**Proteins near TurboID-tagged STAT1 after 2 h of IFN-α2 in human MRC-5/hTERT lung fibroblasts**

STAT1 carries the type I interferon signal from the JAK kinases at the receptor to the nucleus, where it acts as part of the ISGF3 complex with STAT2 and IRF9. Serum-starved, hTERT-immortalized human lung fibroblasts expressing STAT1 fused to the TurboID biotin ligase were treated with IFN-α2 for 120 min, with biotin added for the last 15 min. Biotinylated proteins were captured on streptavidin and compared with a TurboID-GFP control treated the same way.

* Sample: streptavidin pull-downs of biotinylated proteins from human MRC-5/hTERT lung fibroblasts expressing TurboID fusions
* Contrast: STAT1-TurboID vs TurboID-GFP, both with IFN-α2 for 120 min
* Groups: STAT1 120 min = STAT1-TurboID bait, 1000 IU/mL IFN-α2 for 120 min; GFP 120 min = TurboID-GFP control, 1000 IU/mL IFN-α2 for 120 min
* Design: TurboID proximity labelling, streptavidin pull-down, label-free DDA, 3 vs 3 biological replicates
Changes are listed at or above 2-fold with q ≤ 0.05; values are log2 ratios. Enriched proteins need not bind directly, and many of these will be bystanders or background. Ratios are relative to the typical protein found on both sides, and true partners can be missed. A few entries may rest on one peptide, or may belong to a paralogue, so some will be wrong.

Of 1559 proteins compared, 114 were enriched.

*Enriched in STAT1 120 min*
STAT1 [P42224]: +7.5, 3/3 agree; RAB5A [P20339]: +5.4, 3/3 agree; XPO1 [O14980]: +4.7, 3/3 agree; RPL36AL [Q969Q0]: +4.2, 3/3 agree; RIPK1 [Q13546]: +4.1, 3/3 agree; RPF2 [Q9H7B2]: +3.8, 3/3 agree; QNG1 [Q5T6V5]: +3.1, 3/3 agree; COTL1 [Q14019]: +3.1, 3/3 agree; ATP1A1 [P05023]: +3.1, 3/3 agree; NSDHL [Q15738]: +2.9, 3/3 agree; CMPK1 [P30085]: +2.8, 3/3 agree; RAB13 [P51153]: +2.5, 3/3 agree; SSR4 [P51571]: +2.5, 3/3 agree; EIF2AK2 [P19525]: +2.4, 3/3 agree.
ELAVL1 [Q15717]: +2.4, 3/3 agree; CLIP1 [P30622]: +2.4, 3/3 agree; IGF2BP3 [O00425]: +2.4, 3/3 agree; RPL24 [P83731]: +2.4, 3/3 agree; RPL11 [P62913]: +2.3, 3/3 agree; HYOU1 [Q9Y4L1]: +2.3, 3/3 agree; SFXN1 [Q9H9B4]: +2.3, 3/3 agree; SLC25A13 [Q9UJS0]: +2.2, 3/3 agree; NAA10 [P41227]: +2.2, 3/3 agree; SPCS2 [Q15005]: +2.2, 3/3 agree; PDHA1 [P08559]: +2.2, 3/3 agree; DECR1 [Q16698]: +2.2, 3/3 agree; TM9SF3 [Q9HD45]: +2.1, 3/3 agree; RPS13 [P62277]: +2.1, 3/3 agree.
RPS12 [P25398]: +2.1, 3/3 agree; STAT2 [P52630]: +2.1, 3/3 agree; VDAC1 [P21796]: +2.0, 3/3 agree; SQOR [Q9Y6N5]: +2.0, 3/3 agree; SBDS [Q9Y3A5]: +1.9, 3/3 agree; IGF2BP1 [Q9NZI8]: +1.9, 3/3 agree; RRAS2 [P62070]: +1.9, 3/3 agree; RPL30 [P62888]: +1.9, 3/3 agree; RPL23 [P62829]: +1.9, 3/3 agree; HADHB [P55084]: +1.9, 3/3 agree; NAMPT [P43490]: +1.9, 3/3 agree; DPM1 [O60762]: +1.9, 3/3 agree; SNRPA1 [P09661]: +1.8, 3/3 agree; RPS7 [P62081]: +1.8, 3/3 agree.
RPL32 [P62910]: +1.7, 3/3 agree; RPL28 [P46779]: +1.7, 3/3 agree; PFN2 [P35080]: +1.7, 3/3 agree; LMNA [P02545]: +1.7, 3/3 agree; MFGE8 [Q08431]: +1.7, 3/3 agree; STAT3 [P40763]: +1.7, 3/3 agree; RPL17 [P18621]: +1.7, 3/3 agree; RPS27L [Q71UM5]: +1.7, 3/3 agree; RPL35A [P18077]: +1.7, 3/3 agree; CFL1 [P23528]: +1.7, 3/3 agree; RPL8 [P62917]: +1.6, 3/3 agree; RPL31 [P62899]: +1.6, 3/3 agree; RPS3 [P23396]: +1.6, 3/3 agree; ADRM1 [Q16186]: +1.6, 3/3 agree.
SPCS3 [P61009]: +1.6, 3/3 agree; ATP5F1C [P36542]: +1.6, 3/3 agree; CCT3 [P49368]: +1.6, 3/3 agree; RPL38 [P63173]: +1.6, 3/3 agree; PDCD6IP [Q8WUM4]: +1.6, 3/3 agree; RPS4Y1 [P22090]: +1.5, 3/3 agree; RPS16 [P62249]: +1.5, 3/3 agree; RAB14 [P61106]: +1.5, 3/3 agree; HNRNPA0 [Q13151]: +1.5, 3/3 agree; TIMM50 [Q3ZCQ8]: +1.5, 3/3 agree; RPL34 [P49207]: +1.5, 3/3 agree; TMEM33 [P57088]: +1.5, 3/3 agree; CAPZA2 [P47755]: +1.4, 3/3 agree; AMPD2 [Q01433]: +1.4, 3/3 agree.
RPL19 [P84098]: +1.4, 3/3 agree; RPL22 [P35268]: +1.4, 3/3 agree; RAN [P62826]: +1.4, 3/3 agree; RPL5 [P46777]: +1.4, 3/3 agree; RPS24 [P62847]: +1.4, 3/3 agree; RPL21 [P46778]: +1.4, 3/3 agree; ARF4 [P18085]: +1.4, 3/3 agree; VDAC3 [Q9Y277]: +1.3, 3/3 agree; RPS8 [P62241]: +1.3, 3/3 agree; RPL27A [P46776]: +1.3, 3/3 agree; SLC25A6 [P12236]: +1.3, 3/3 agree; TUBB3 [Q13509]: +1.3, 3/3 agree; NDUFA10 [O95299]: +1.3, 3/3 agree; RPS4X [P62701]: +1.3, 3/3 agree.
RPL13 [P26373]: +1.3, 3/3 agree; ETF1 [P62495]: +1.3, 3/3 agree; RAB3B [P20337]: +1.3, 3/3 agree; RPL18 [Q07020]: +1.2, 3/3 agree; MCU [Q8NE86]: +1.2, 3/3 agree; CTSB [P07858]: +1.2, 3/3 agree; HSPB6 [O14558]: +1.2, 3/3 agree; CTSC [P53634]: +1.2, 3/3 agree; ARL1 [P40616]: +1.2, 3/3 agree; ATP5F1A [P25705]: +1.2, 3/3 agree; PARK7 [Q99497]: +1.2, 3/3 agree; ANXA5 [P08758]: +1.2, 3/3 agree; TUBB2A [Q13885]: +1.2, 3/3 agree; RPL3 [P39023]: +1.2, 3/3 agree.
RPS3A [P61247]: +1.1, 3/3 agree; RPS9 [P46781]: +1.1, 3/3 agree; ATP5MG [O75964]: +1.1, 3/3 agree; RPS11 [P62280]: +1.1, 3/3 agree; TUBB6 [Q9BUF5]: +1.1, 3/3 agree; RPS6 [P62753]: +1.0, 3/3 agree; RPL18A [Q02543]: +1.0, 3/3 agree; H2BC5 [P58876]: +1.0, 3/3 agree; RPL7A [P62424]: +1.0, 3/3 agree; SFXN3 [Q9BWM7]: +1.0, 3/3 agree; RPS15A [P62244]: +1.0, 3/3 agree.

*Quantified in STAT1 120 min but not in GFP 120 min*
RPL26L1 [Q9UNX3]: 3/3 replicates; DNAJA2 [O60884]: 3/3 replicates; NCKIPSD [Q9NZQ3]: 3/3 replicates; EIF2B4 [Q9UI10]: 3/3 replicates; RHOA [P61586]: 3/3 replicates.

The nuclear export receptor XPO1, the kinase RIPK1 and the interferon-induced kinase EIF2AK2 (PKR) are among the enriched proteins, and DNAJA2 is detected in the STAT1 pull-downs but not in the GFP control. Ribosomal and organelle proteins also appear and may partly reflect where STAT1 sits in the cell.